**GLYMA_11G251100 – Bifunctional inhibitor/plant lipid transfer protein/seed storage helical domain-containing protein, Glycine max**

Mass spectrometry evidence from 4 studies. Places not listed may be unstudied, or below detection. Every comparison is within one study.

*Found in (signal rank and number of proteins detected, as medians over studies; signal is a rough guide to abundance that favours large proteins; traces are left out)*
• leaf  #470 of 4500 (2 studies, 450 to 490)
• radicle  #1100 of 3100 (1 study)
• alternative protein food  #1600 of 4300 (1 study)